== Coatomer subunit epsilon (COPE) in Macaca fascicularis ==

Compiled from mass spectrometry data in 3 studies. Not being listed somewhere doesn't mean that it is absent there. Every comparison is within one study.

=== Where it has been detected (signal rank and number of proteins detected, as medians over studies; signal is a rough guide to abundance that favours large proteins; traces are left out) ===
  spinal cord	#1600 of 5200 (1 study)
  cerebral cortex	#1900 of 5300 (1 study)
  liver	#2100 of 4300 (1 study)

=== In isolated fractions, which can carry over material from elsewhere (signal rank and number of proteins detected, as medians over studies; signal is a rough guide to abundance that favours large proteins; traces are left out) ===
  cerebral cortex, synaptosomes	#1500 of 7900 (1 study)